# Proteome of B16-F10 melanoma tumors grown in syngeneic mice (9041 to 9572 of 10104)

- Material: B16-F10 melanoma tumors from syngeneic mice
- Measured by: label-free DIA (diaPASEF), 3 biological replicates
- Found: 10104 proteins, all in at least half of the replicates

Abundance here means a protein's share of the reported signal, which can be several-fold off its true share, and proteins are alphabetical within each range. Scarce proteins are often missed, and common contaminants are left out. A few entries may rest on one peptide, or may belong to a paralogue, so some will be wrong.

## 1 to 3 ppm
Gene	Protein name
Aasdh	Beta-alanine-activating enzyme
Abca6	ATP-binding cassette sub-family A member 6
Abca8b	ABC-type organic anion transporter ABCA8B
Abcg3	ATP-binding cassette sub-family G member 3
Acan	Aggrecan core protein
Acot11	Acyl-coenzyme A thioesterase 11
Acp5	Tartrate-resistant acid phosphatase type 5
Adam19	Disintegrin and metalloproteinase domain-containing protein 19
Adam8	Disintegrin and metalloproteinase domain-containing protein 8
Adamts2	A disintegrin and metalloproteinase with thrombospondin motifs 2
Adcy4	Adenylate cyclase type 4
Aim2	Interferon-inducible protein AIM2
Alkbh8	tRNA (carboxymethyluridine(34)-5-O)-methyltransferase ALKBH8
Alms1	Centrosome-associated protein ALMS1
Alpl	Alkaline phosphatase, tissue-nonspecific isozyme
Amd2/Amd1	S-adenosylmethionine decarboxylase proenzyme 2
Amy1	Alpha-amylase 1
Anapc11	Anaphase-promoting complex subunit 11
Angptl4	Angiopoietin-related protein 4
Ankrd26	Ankyrin repeat domain-containing protein 26
Anxa8	Annexin A8
Apbb1	Amyloid beta precursor protein binding family B member 1
Arhgap26	Rho GTPase-activating protein 26
Arhgap32	Rho GTPase-activating protein 32
Arhgef39	Rho guanine nucleotide exchange factor 39
Arl4c	ADP-ribosylation factor-like protein 4C
Armc7	Armadillo repeat-containing protein 7
Armcx1	Armadillo repeat-containing X-linked protein 1
Asb1	Ankyrin repeat and SOCS box protein 1
Asb7	Ankyrin repeat and SOCS box protein 7
Ash1l	Histone-lysine N-methyltransferase ASH1L
Aspg	60 kDa lysophospholipase
Atf3	Cyclic AMP-dependent transcription factor ATF-3
Atg14	Beclin 1-associated autophagy-related key regulator
Atp1a4	Sodium/potassium-transporting ATPase subunit alpha-4
Atp23	Mitochondrial inner membrane protease ATP23 homolog
Atxn7l3	Ataxin-7-like protein 3
Bach1	Transcription regulator protein BACH1
Bad	Bcl2-associated agonist of cell death
Bcl2l11	Bcl-2-like protein 11
Bcl2l2	Bcl-2-like protein 2
Blnk	B-cell linker protein
Bloc1s6	Biogenesis of lysosome-related organelles complex 1 subunit 6
Brca2	Breast cancer type 2 susceptibility protein homolog
Brdt	Bromodomain testis-specific protein
C1ql2/C1ql3	Complement C1q-like protein 2
C3ar1	C3a anaphylatoxin chemotactic receptor
Camkmt	Calmodulin-lysine N-methyltransferase
Carmil1	F-actin-uncapping protein LRRC16A
Casp12	Caspase-12
Ccdc80	Coiled-coil domain-containing protein 80
Ccdc9b	Coiled-coil domain-containing protein 9B
Ccl6	C-C motif chemokine 6
Ccr2	C-C chemokine receptor type 2
Ccr5	C-C chemokine receptor type 5
Cdc25c	M-phase inducer phosphatase 3
Cdca7	Cell division cycle-associated protein 7
Cdh1	Cadherin-1
Cdin1	CDAN1-interacting nuclease 1
Cdk14	Cyclin-dependent kinase 14
Cdk15	Cyclin-dependent kinase 15
Celsr2	Cadherin EGF LAG seven-pass G-type receptor 2
Cenpo	Centromere protein O
Cenps	Centromere protein S
Cercam	Inactive glycosyltransferase 25 family member 3
Cfap300	Cilia- and flagella-associated protein 300
Cfp	Properdin
Ch25h	Cholesterol 25-hydroxylase
Chac2	Putative glutathione-specific gamma-glutamylcyclotransferase 2
Chchd5	Coiled-coil-helix-coiled-coil-helix domain-containing protein 5
Chd5	Chromodomain-helicase-DNA-binding protein 5
Chdh	Choline dehydrogenase, mitochondrial
Clec1a	C-type lectin domain family 1 member A
Cntrl	Centriolin
Col7a1	Collagen alpha-1(VII) chain
Coq10b	Coenzyme Q-binding protein COQ10 homolog B, mitochondrial
Coro2a	Coronin-2A
Crabp2	Cellular retinoic acid-binding protein 2
Cracr2a	EF-hand calcium-binding domain-containing protein 4B
Cradd	Death domain-containing protein CRADD
Crim1	Cysteine-rich motor neuron 1 protein
Csgalnact1	Chondroitin sulfate N-acetylgalactosaminyltransferase 1
Cuedc1	CUE domain-containing protein 1
Cyb5r2	NADH-cytochrome b5 reductase 2
D8Ertd738e	Leydig cell tumor 10 kDa protein homolog
Dapk1	Death-associated protein kinase 1
Dcaf11	DDB1- and CUL4-associated factor 11
Dcaf12	DDB1- and CUL4-associated factor 12
Ddb2	DNA damage-binding protein 2
Desi2	Deubiquitinase DESI2
Dgkq	Diacylglycerol kinase theta
Dhx32	Putative pre-mRNA-splicing factor ATP-dependent RNA helicase DHX32
Dipk2a	Divergent protein kinase domain 2A
Dmwd	Dystrophia myotonica WD repeat-containing protein
Dnaaf9	Dynein axonemal assembly factor 9
Dnajc28	DnaJ homolog subfamily C member 28
Dnm3	Dynamin-3
Donson	Protein downstream neighbor of Son
Dop1b	Protein DOP1B
Dqx1	ATP-dependent RNA helicase homolog DQX1
Dsc2	Desmocollin-2
Dzip1l	Cilium assembly protein DZIP1L
Dzip3	E3 ubiquitin-protein ligase DZIP3
E4f1	Transcription factor E4F1
Ebf1	Transcription factor COE1
Eepd1	Endonuclease/exonuclease/phosphatase family domain-containing protein 1
Egfl7	Epidermal growth factor-like protein 7
Eif4ebp2	Eukaryotic translation initiation factor 4E-binding protein 2
Elf1	ETS-related transcription factor Elf-1
Elk4	ETS domain-containing protein Elk-4
Emcn	Endomucin
Ensa	Alpha-endosulfine
Epb41l4a	Band 4.1-like protein 4A
Epha1	Ephrin type-A receptor 1
Ercc6	DNA excision repair protein ERCC-6
Erg	Transcriptional regulator ERG
Etv3	ETS translocation variant 3
Eva1a	Protein eva-1 homolog A
Extl1	Exostosin-like 1
F7	Coagulation factor VII
Fam171a2	Protein FAM171A2
Fam174a	Membrane protein FAM174A
Fancb	Fanconi anemia group B protein homolog
Fbxl12	F-box/LRR-repeat protein 12
Fbxl19	F-box/LRR-repeat protein 19
Fbxl3	F-box/LRR-repeat protein 3
Fbxo31	F-box only protein 31
Fbxo46	F-box only protein 46
Fbxw4	F-box/WD repeat-containing protein 4
Fez1	Fasciculation and elongation protein zeta-1
Fgd1	FYVE, RhoGEF and PH domain-containing protein 1
Fgf21	Fibroblast growth factor 21
Fgl2	Fibroleukin
Fhip2b	FHF complex subunit HOOK-interacting protein 2B
Foxm1	Forkhead box protein M1
Foxs1	Forkhead box protein S1
Frmd4b	FERM domain-containing protein 4B
Frmd6	FERM domain-containing protein 6
Fsbp	Fibrinogen silencer-binding protein
Fv1	Friend virus susceptibility protein 1
G2e3	G2/M phase-specific E3 ubiquitin-protein ligase
Galnt16	Polypeptide N-acetylgalactosaminyltransferase 16
Gbgt1	Globoside alpha-1,3-N-acetylgalactosaminyltransferase 1
Gbp5	Guanylate-binding protein 5
Gem	GTP-binding protein GEM
Gigyf1	GRB10-interacting GYF protein 1
Glb1l	Beta-galactosidase-1-like protein
Gmeb1	Glucocorticoid modulatory element-binding protein 1
Gmnn	Geminin
Gnai1	Guanine nucleotide-binding protein G(i) subunit alpha-1
Gnb1l	Guanine nucleotide-binding protein subunit beta-like protein 1
Gnb5	Guanine nucleotide-binding protein subunit beta-5
Gpatch2	G patch domain-containing protein 2
Gpatch2l	G patch domain-containing protein 2-like
Gpbp1l1	Vasculin-like protein 1
Gprc5a	Retinoic acid-induced protein 3
Grb10	Growth factor receptor-bound protein 10
Grik2	Glutamate receptor ionotropic, kainate 2
Gstk1	Glutathione S-transferase kappa 1
Gstm7	Glutathione S-transferase Mu 7
Gtf3a	Transcription factor IIIA
Gucy1a1	Guanylate cyclase soluble subunit alpha-1
Gzma	Granzyme A
Gzmb	Granzyme B(G,H)
H2ac20	Histone H2A type 2-C
H2bc14/H2bc18	Histone H2B type 1-M
H60b	Histocompatibility antigen 60b
Haao	3-hydroxyanthranilate 3,4-dioxygenase
Haghl	Hydroxyacylglutathione hydrolase-like protein
Helq	Helicase POLQ-like
Heph	Hephaestin
Hmcn2	Hemicentin-2
Hmgn1	Non-histone chromosomal protein HMG-14
Hps4	BLOC-3 complex member HPS4
Hsf4	Heat shock factor protein 4
Hspb6	Heat shock protein beta-6
Hyal2	Hyaluronidase-2
Hykk	Hydroxylysine kinase
Ifit2	Interferon-induced protein with tetratricopeptide repeats 2
Ift20	Intraflagellar transport protein 20 homolog
Ift46	Intraflagellar transport protein 46 homolog
Ift57	Intraflagellar transport protein 57 homolog
Ighmbp2	DNA-binding protein SMUBP-2
Igsf6	Immunoglobulin superfamily member 6
Il17rd	Interleukin-17 receptor D
Il1rn	Interleukin-1 receptor antagonist protein
Il2rg	Cytokine receptor common subunit gamma
Inip	SOSS complex subunit C
Inmt	Indolethylamine N-methyltransferase
Insyn2a	Inhibitory synaptic factor 2A
Intu	Protein inturned
Irag2	Inositol 1,4,5-triphosphate receptor associated 2
Irf5	Interferon regulatory factor 5
Irs1	Insulin receptor substrate 1
Itgb1bp1	Integrin beta-1-binding protein 1
Itgb7	Integrin beta-7
Jcad	Junctional cadherin 5-associated protein
Kank4	KN motif and ankyrin repeat domain-containing protein 4
Kcnq5	Potassium voltage-gated channel subfamily KQT member 5
Kctd2	BTB/POZ domain-containing protein KCTD2
Kdelr1	ER lumen protein-retaining receptor 1
Kdm6b	Lysine-specific demethylase 6B
Kiaa0753	Protein moonraker
Kiaa1328	Protein hinderin
Klf16	Krueppel-like factor 16
Klhdc3	Kelch domain-containing protein 3
Kmt2e	Inactive histone-lysine N-methyltransferase 2E
Ksr1	Kinase suppressor of Ras 1
Lacc1	Purine nucleoside phosphorylase LACC1
Lins1	Protein Lines homolog 1
Loxl4	Lysyl oxidase homolog 4
Lpin2	Phosphatidate phosphatase LPIN2
Lrp12	Low-density lipoprotein receptor-related protein 12
Lrrc17	Leucine-rich repeat-containing protein 17
Lrrc4b	Leucine-rich repeat-containing protein 4B
Ly6a	Lymphocyte antigen 6A-2/6E-1
Lyrm1	LYR motif-containing protein 1
Maf1	Repressor of RNA polymerase III transcription MAF1 homolog
Map2	Microtubule-associated protein 2
Map2k5	Dual specificity mitogen-activated protein kinase kinase 5
Map4k2	Mitogen-activated protein kinase kinase kinase kinase 2
Mapk8ip3	C-Jun-amino-terminal kinase-interacting protein 3
Mat1a	S-adenosylmethionine synthase isoform type-1
Matcap2	Putative tyrosine carboxypeptidase MATCAP2
Mbp	Myelin basic protein
Mcf2l	Guanine nucleotide exchange factor DBS
Mcpt4	Mast cell protease 4
Mettl24	Probable methyltransferase-like protein 24
Mex3b	RNA-binding protein MEX3B
Mex3c	RNA-binding E3 ubiquitin-protein ligase MEX3C
Mief2	Mitochondrial dynamics protein MID49
Mier3	Mesoderm induction early response protein 3
Mif4gd	MIF4G domain-containing protein
Mknk2	MAP kinase-interacting serine/threonine-protein kinase 2
Mlxip	MLX-interacting protein
Mmd	Monocyte to macrophage differentiation factor
Mmp19	Matrix metalloproteinase-19
Mmrn1	Multimerin-1
Mnd1	Meiotic nuclear division protein 1 homolog
Msantd3	Myb/SANT-like DNA-binding domain-containing protein 3
Msantd4	Myb/SANT-like DNA-binding domain-containing protein 4
Msl3	MSL complex subunit 3
Mterf1b/Mterf1a	Transcription termination factor 1b, mitochondrial
Mtmr11	Myotubularin-related protein 11
Mtnap1	Mitochondrial nucleoid-associated protein 1
Mus81	Structure-specific endonuclease subunit MUS81
Myzap	Myocardial zonula adherens protein
Naa80	N-alpha-acetyltransferase 80
Nat9	Alpha/beta-tubulin-N-acetyltransferase 9
Ncoa7	Nuclear receptor coactivator 7
Ndor1	NADPH-dependent diflavin oxidoreductase 1
Nectin1	Nectin-1
Nectin3	Nectin-3
Net1	Neuroepithelial cell-transforming gene 1 protein
Nfatc4	Nuclear factor of activated T-cells, cytoplasmic 4
Nfkbia	NF-kappa-B inhibitor alpha
Nfya	Nuclear transcription factor Y subunit alpha
Nlrp4e	NACHT, LRR and PYD domains-containing protein 4E
Nod1	Nucleotide-binding oligomerization domain-containing protein 1
Npat	Protein NPAT
Nptxr	Neuronal pentraxin receptor
Nr1h2	Oxysterols receptor LXR-beta
Nr2f1	COUP transcription factor 1
Nrros	Transforming growth factor beta activator LRRC33
Nt5m	5'(3')-deoxyribonucleotidase, mitochondrial
Nthl1	Endonuclease III-like protein 1
Nudt13	NAD(P)H pyrophosphatase NUDT13, mitochondrial
Oas3	2'-5'-oligoadenylate synthase 3
Otud3	OTU domain-containing protein 3
Otud5	OTU domain-containing protein 5
P01662	Ig kappa chain V-III region ABPC 22/PC 9245
P0C913	Overexpressed in colon carcinoma 1 protein homolog
P2ry6	P2Y purinoceptor 6
P4ha3	Prolyl 4-hydroxylase subunit alpha-3
Pag1	Phosphoprotein associated with glycosphingolipid-enriched microdomains 1
Paqr4	Progestin and adipoQ receptor family member 4
Parp8	Protein mono-ADP-ribosyltransferase PARP8
Pclaf	PCNA-associated factor
Pcnx1	Pecanex-like protein 1
Pcsk5	Proprotein convertase subtilisin/kexin type 5
Pdcd1	Programmed cell death protein 1
Pde1b	Dual specificity calcium/calmodulin-dependent 3',5'-cyclic nucleotide phosphodiesterase 1B
Pdlim2	PDZ and LIM domain protein 2
Pex7	Peroxisomal targeting signal 2 receptor
Pglyrp1	Peptidoglycan recognition protein 1
Pi16	Peptidase inhibitor 16
Pigp	Phosphatidylinositol N-acetylglucosaminyltransferase subunit P
Pitpnm2	Membrane-associated phosphatidylinositol transfer protein 2
Pknox1	Homeobox protein PKNOX1
Pla2g12a	Group XIIA secretory phospholipase A2
Plekhg2	Pleckstrin homology domain-containing family G member 2
Plpp7	Inactive phospholipid phosphatase 7
Poll	DNA polymerase lambda
Polr3g	DNA-directed RNA polymerase III subunit RPC7
Ppl	Periplakin
Ppp1r15b	Protein phosphatase 1 regulatory subunit 15B
Ppp1r16a	Protein phosphatase 1 regulatory subunit 16A
Prdm5	PR domain zinc finger protein 5
Prex1	Phosphatidylinositol 3,4,5-trisphosphate-dependent Rac exchanger 1 protein
Prkar1b	cAMP-dependent protein kinase type I-beta regulatory subunit
Prkce	Protein kinase C epsilon type
Prokr1	Prokineticin receptor 1
Prx	Periaxin
Pstk	L-seryl-tRNA(Sec) kinase
Ptafr	Platelet-activating factor receptor
Ptms	Parathymosin
Ptp4a3	Protein tyrosine phosphatase type IVA 3
Ptpn3	Tyrosine-protein phosphatase non-receptor type 3
Ptrh1	Probable peptidyl-tRNA hydrolase
Ptx3	Pentraxin-related protein PTX3
Q149G0	UPF0561 protein C2orf68 homolog
Q5EBG8	Uncharacterized protein C1orf50 homolog
Q8K207	Uncharacterized protein C1orf21 homolog
Rab19	Ras-related protein Rab-19
Rad51ap1	RAD51-associated protein 1
Rad54l2	Helicase ARIP4
Raet1a	Retinoic acid early-inducible protein 1-alpha
Rangrf	Ran guanine nucleotide release factor
Rassf8	Ras association domain-containing protein 8
Rbm18	Probable RNA-binding protein 18
Rbp7	Retinoid-binding protein 7
Rcan3	Calcipressin-3
Rccd1	RCC1 domain-containing protein 1
Resf1	Retroelement silencing factor 1
Rest	RE1-silencing transcription factor
Rexo1	RNA exonuclease 1 homolog
Rfesd	Rieske domain-containing protein
Rffl	E3 ubiquitin-protein ligase rififylin
Rgmb	Repulsive guidance molecule B
Rgs14	Regulator of G-protein signaling 14
Ric8b	Chaperone Ric-8B
Rit1	GTP-binding protein Rit1
Rnf135	E3 ubiquitin-protein ligase RNF135
Rnf19a	E3 ubiquitin-protein ligase RNF19A
Rnf6	E3 ubiquitin-protein ligase RNF6
Rnf8	E3 ubiquitin-protein ligase RNF8
Robo4	Roundabout homolog 4
Rpain	RPA-interacting protein
Rsad1	Radical S-adenosyl methionine domain-containing protein 1, mitochondrial
Rtel1	Regulator of telomere elongation helicase 1
Rwdd2b	RWD domain-containing protein 2B
Ryr2	Ryanodine receptor 2
S100pbp	S100P-binding protein
Sac3d1	SAC3 domain-containing protein 1
Scara3	Scavenger receptor class A member 3
Sema6d	Semaphorin-6D
Serpinb5	Serpin B5
Setd1b	Histone-lysine N-methyltransferase SETD1B
Sfmbt1	Scm-like with four MBT domains protein 1
Sgcg	Gamma-sarcoglycan
Sh2b3	SH2B adapter protein 3
Sh3d19	SH3 domain-containing protein 19
Shank3	SH3 and multiple ankyrin repeat domains protein 3
Shq1	Protein SHQ1 homolog
Shroom2	Protein Shroom2
Sirt1	NAD-dependent protein deacetylase sirtuin-1
Six5	Homeobox protein SIX5
Slamf7	SLAM family member 7
Slc22a23	Solute carrier family 22 member 23
Slc25a21	Mitochondrial 2-oxodicarboxylate carrier
Slc35g1	Solute carrier family 35 member G1
Slc6a15	Sodium-dependent neutral amino acid transporter B(0)AT2
Slc8a1	Sodium/calcium exchanger 1
Slc9b2	Sodium/hydrogen exchanger 9B2
Slco3a1	Solute carrier organic anion transporter family member 3A1
Slf2	SMC5-SMC6 complex localization factor protein 2
Slit3	Slit homolog 3 protein
Slx1b	Structure-specific endonuclease subunit SLX1
Slx4	Structure-specific endonuclease subunit SLX4
Slx4ip	Protein SLX4IP
Smox	Spermine oxidase
Snapc3	snRNA-activating protein complex subunit 3
Sp2	Transcription factor Sp2
Spata2	Spermatogenesis-associated protein 2
Spring1	SREBP regulating gene protein
Srgap3	SLIT-ROBO Rho GTPase-activating protein 3
Ssc5d	Soluble scavenger receptor cysteine-rich domain-containing protein SSC5D
Ssh2	Protein phosphatase Slingshot homolog 2
Sspo	SCO-spondin
Stard10	START domain-containing protein 10
Stard13	StAR-related lipid transfer protein 13
Sult1a1	Sulfotransferase 1A1
Suv39h2	Histone-lysine N-methyltransferase SUV39H2
Swsap1	ATPase SWSAP1
Swt1	Transcriptional protein SWT1
Synpo2	Synaptopodin-2
Taf1b	TATA box-binding protein-associated factor RNA polymerase I subunit B
Talpid3	Protein TALPID3
Tamalin	General receptor for phosphoinositides 1-associated scaffold protein
Tasor2	Protein TASOR 2
Tasp1	Threonine aspartase 1
Tbc1d14	TBC1 domain family member 14
Tcaf1	TRPM8 channel-associated factor 1
Tceal9	Transcription elongation factor A protein-like 9
Tcf7	Transcription factor 7
Tead4	Transcriptional enhancer factor TEF-3
Tec	Tyrosine-protein kinase Tec
Tek	Angiopoietin-1 receptor
Thrsp	Thyroid hormone-inducible hepatic protein
Thsd4	Thrombospondin type-1 domain-containing protein 4
Ticrr	Treslin
Tifa	TRAF-interacting protein with FHA domain-containing protein A
Tlr1	Toll-like receptor 1
Tlr8	Toll-like receptor 8
Tmem132a	Transmembrane protein 132A
Tnfaip8l2	Tumor necrosis factor alpha-induced protein 8-like protein 2
Tnfrsf9	Tumor necrosis factor receptor superfamily member 9
Tnrc18	Trinucleotide repeat-containing gene 18 protein
Tpbg	Trophoblast glycoprotein
Tpk1	Thiamine pyrophosphokinase 1
Tpsb2	Tryptase beta-2
Trim30a	Tripartite motif-containing protein 30A
Trim36	E3 ubiquitin-protein ligase Trim36
Trim8	E3 ubiquitin-protein ligase TRIM8
Trmt2b	tRNA (uracil-5-)-methyltransferase homolog B
Trpm4	Transient receptor potential cation channel subfamily M member 4
Tspan5	Tetraspanin-5
Ttll4	Tubulin monoglutamylase TTLL4
Tulp4	Tubby-related protein 4
Txlnb	Beta-taxilin
Tyro3	Tyrosine-protein kinase receptor TYRO3
Ube3d	E3 ubiquitin-protein ligase E3D
Ubn1	Ubinuclein-1
Ubox5	RING finger protein 37
Usb1	U6 snRNA phosphodiesterase 1
Usp11	Ubiquitin carboxyl-terminal hydrolase 11
Usp13	Ubiquitin carboxyl-terminal hydrolase 13
Usp18	Ubl carboxyl-terminal hydrolase 18
Usp2	Ubiquitin carboxyl-terminal hydrolase 2
Usp22	Ubiquitin carboxyl-terminal hydrolase 22
Usp37	Ubiquitin carboxyl-terminal hydrolase 37
Vasn	Vasorin
Wdfy4	WD repeat- and FYVE domain-containing protein 4
Wdsub1	WD repeat, SAM and U-box domain-containing protein 1
Xrcc3	DNA repair protein XRCC3
Xylt1	Xylosyltransferase 1
Zbtb7b	Zinc finger and BTB domain-containing protein 7B
Zc3h3	Zinc finger CCCH domain-containing protein 3
Zdhhc12	Palmitoyltransferase ZDHHC12
Zfand5	AN1-type zinc finger protein 5
Zfp646	Zinc finger protein 646
Zfp90	Zinc finger protein 90
Zfpm1	Zinc finger protein ZFPM1
Zgrf1	5'-3' DNA helicase ZGRF1
Znf12	Zinc finger protein 12
Znf263	Zinc finger protein 263
Znf32	Zinc finger protein 32
Znf354b	Zinc finger protein 354B
Znf382	Zinc finger protein 382
Znf524	Zinc finger protein 524
Znf569	Zinc finger protein 569
Znf583	Zinc finger protein 583
Znf654	Zinc finger protein 654
Znf664	Zinc finger protein 664
Znf667	Zinc finger protein 667
Zranb3	DNA annealing helicase and endonuclease ZRANB3
Zswim9	Uncharacterized protein ZSWIM9
Zup1	Zinc finger-containing ubiquitin peptidase 1

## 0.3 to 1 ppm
Gene	Name
Ampd1	AMP deaminase 1
Arhgap11a	Rho GTPase-activating protein 11A
Atxn7	Ataxin-7
Bcar3	Breast cancer anti-estrogen resistance protein 3 homolog
Cachd1	VWFA and cache domain-containing protein 1
Ccser2	Serine-rich coiled-coil domain-containing protein 2
Cenpm	Centromere protein M
Cenpt	Centromere protein T
Cgref1	Cell growth regulator with EF hand domain protein 1
Crebrf	CREB3 regulatory factor
Cyp2d26	Cytochrome P450 2D26
Dbndd2	Dysbindin domain-containing protein 2
Def8	Differentially expressed in FDCP 8
Ednra	Endothelin-1 receptor
Emp1	Epithelial membrane protein 1
Gch1	GTP cyclohydrolase 1
Gkap1	G kinase-anchoring protein 1
Gse1	Genetic suppressor element 1
Gtdc1	tRNA-queuosine alpha-mannosyltransferase
Hus1b	Checkpoint protein HUS1B
Inpp5e	Phosphatidylinositol polyphosphate 5-phosphatase type IV
Ipp	Actin-binding protein IPP
Itgae	Integrin alpha-E
Jag1	Protein jagged-1
Kdm8	Bifunctional peptidase and arginyl-hydroxylase JMJD5
Kmt5c	Histone-lysine N-methyltransferase KMT5C
Ksr2	Kinase suppressor of Ras 2
Map7d2	MAP7 domain-containing protein 2
Mapk8ip1	C-Jun-amino-terminal kinase-interacting protein 1
Mapkapk5	MAP kinase-activated protein kinase 5
Marchf7	E3 ubiquitin-protein ligase MARCHF7
Matk	Megakaryocyte-associated tyrosine-protein kinase
Megf10	Multiple epidermal growth factor-like domains protein 10
Mocos	Molybdenum cofactor sulfurase
Mtss2	Protein MTSS 2
Mynn	Myoneurin
Naa60	N-alpha-acetyltransferase 60
Ndrg4	Protein NDRG4
Nefl	Neurofilament light polypeptide
Nprl2	GATOR1 complex protein NPRL2
Olfml2b	Olfactomedin-like protein 2B
Otud1	OTU domain-containing protein 1
Paxx	Protein PAXX
Pcdh12	Protocadherin-12
Pck1	Phosphoenolpyruvate carboxykinase, cytosolic [GTP]
Pdgfra	Platelet-derived growth factor receptor alpha
Pias3	E3 SUMO-protein ligase PIAS3
Pkig	cAMP-dependent protein kinase inhibitor gamma
Plce1	1-phosphatidylinositol 4,5-bisphosphate phosphodiesterase epsilon-1
Poli	DNA polymerase iota
Polm	DNA-directed DNA/RNA polymerase mu
Ppp1r16b	Protein phosphatase 1 regulatory inhibitor subunit 16B
Ptpn7	Tyrosine-protein phosphatase non-receptor type 7
Rab44	Ras-related protein Rab-44
Rad9a	Cell cycle checkpoint control protein RAD9A
Rhbdf2	Inactive rhomboid protein 2
Sanbr	SANT and BTB domain regulator of class switch recombination
Sass6	Spindle assembly abnormal protein 6 homolog
Sbk2	Serine/threonine-protein kinase SBK2
Sema3e	Semaphorin-3E
Setdb2	Histone-lysine N-methyltransferase SETDB2
Sgtb	Small glutamine-rich tetratricopeptide repeat-containing protein beta
Shroom1	Protein Shroom1
Snai1	Zinc finger protein SNAI1
St7l	Suppressor of tumorigenicity 7 protein-like
Stoml1	Stomatin-like protein 1
Ticam1	TIR domain-containing adapter molecule 1
Tnn	Tenascin-N
Tnrc6c	Trinucleotide repeat-containing gene 6C protein
Trim72	Tripartite motif-containing protein 72
Uba52	Ubiquitin-ribosomal protein eL40 fusion protein
Zkscan3	Zinc finger protein with KRAB and SCAN domains 3
Znf276	Zinc finger protein 276
Znf691	Zinc finger protein 691